Homo sapiens CHURC1-FNTB, Protein farnesyltransferase subunit beta [B4DL54]

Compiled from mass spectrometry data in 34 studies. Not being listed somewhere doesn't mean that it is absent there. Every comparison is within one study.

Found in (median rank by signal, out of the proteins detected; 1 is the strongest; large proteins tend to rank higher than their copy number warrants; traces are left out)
- cultured adipocytes | rank 2000 of 6000 (1 study)
- HUVEC-CS cells | rank 2100 of 5900 (1 study)
- iPSC-derived dopaminergic neurons | rank 2800 of 8800 (1 study)
- Kasumi-1 cells | rank 2300 of 4200 (1 study)
- K029A cells | rank 3000 of 6600 (1 study)
- breast | rank 3100 of 7300 (1 study)
- thoracic aorta | rank 3000 of 6800 (1 study)
- U-87 MG cells | rank 3300 of 7400 (1 study)
- iPSC-derived astrocytes (Homo sapiens with JC polyomavirus) | rank 3500 of 7600 (1 study)
- brain microvascular endothelial cells | rank 3000 of 5300 (1 study)
- N/TERT keratinocytes | rank 2900 of 4700 (1 study)
- HepG2 cells | rank 3700 of 7800 (3 studies, 1600 to 4900)
- HaCaT cells | rank 4000 of 8400 (1 study)
- U937 cells | rank 3100 of 4900 (1 study)
- KGN cells | rank 2800 of 4100 (1 study)
- RKO cells | rank 3900 of 7400 (1 study)
- NCI-H1568 cells | rank 3900 of 7200 (1 study)
- GAMG cells | rank 4100 of 7400 (1 study)
- HCT116 cells | rank 3900 of 6200 (4 studies, 3400 to 4300)
- embryoid bodies | rank 4900 of 9500 (1 study)
- induced pluripotent stem cells | rank 5000 of 9600 (1 study)
- MCF7 cells | rank 4800 of 8300 (1 study)
- iPSC-derived retinal pigment epithelium | rank 4600 of 7600 (1 study)
- iPSC-derived cardiomyocytes | rank 5000 of 8600 (2 studies, 3300 to 6600)
- HMC3 cells | rank 5000 of 8200 (1 study)
- embryonic stem cells | rank 5700 of 9000 (1 study)
- foreskin fibroblasts | rank 5900 of 9000 (1 study)

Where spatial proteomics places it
- cytosol | HEK293 cells

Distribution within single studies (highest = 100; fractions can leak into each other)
- pleura cancer cell lines 100, bone cancer cell lines 30, large intestine cancer cell lines 26, biliary tract cancer cell lines 16, down to thyroid cancer cells 7
- MDA-MB-453 cells 100, HCC1599 cells 44, HCC2157 cells 41, HCC1937 cells 39, down to SUM185PE cells 26
- adipocytes 100, white adipose tissue 59, stromal vascular fraction 46

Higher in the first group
- day 3 of neuronal differentiation vs undifferentiated iPSCs — human KOLF2.1J iPSCs differentiated into neurons in culture — 1.8x (n=5)

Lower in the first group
- BI03058451 (1 µM, 24 h) vs DMSO — human HEK293 cells — 1.8x (n=3)
- cycloheximide (100 µg/ml, 24 h) vs DMSO — human HEK293 cells — 1.8x (n=3)
- CC-885 (1 µM, 24 h) vs DMSO — human HEK293 cells — 1.8x (n=3)
- day 60 vs day 5 of maturation, wild type — human iPSC-derived cardiomyocytes — quantified only in WT day 5 (n=3)
- day 7 of differentiation vs day 0 iPSCs — human Ff-I01 iPSCs differentiated into hepatocyte-like cells in 2D culture — 1.6x (n=3)
- day 9 of differentiation vs day 0 iPSCs — human Ff-I01 iPSCs differentiated into hepatocyte-like cells in 2D culture — 1.8x (n=3)
- day 11 of differentiation vs day 0 iPSCs — human Ff-I01 iPSCs differentiated into hepatocyte-like cells in 2D culture — 2.3x (n=3)
- day 13 of differentiation vs day 0 iPSCs — human Ff-I01 iPSCs differentiated into hepatocyte-like cells in 2D culture — 2.6x (n=3); this study has 2 more such comparisons
- chronic BRAF-inhibitor resistant vs parental, both DMSO-treated — human K029A melanoma cells — 1.9x (n=3)

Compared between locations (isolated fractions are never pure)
- primary adipocytes vs stromal vascular fraction — Homo sapiens — 2.2x higher (n=7)
- nucleus vs cytosol, resting cells — Homo sapiens CD4+ T cells — 3.7x lower (n=3)
- membrane/organelle fraction vs cytosol, resting cells — Homo sapiens CD4+ T cells — 3x lower (n=3)
- foreskin fibroblasts vs HS980 embryonic stem cells — Homo sapiens — 1.4x higher (n=3)

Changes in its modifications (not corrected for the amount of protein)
- K111 acetylation (B4DL54): HDAC3 knockout with catalytically inactive HDAC3 vs wild type — human HAP1 cells — 1.4x lower (n=3)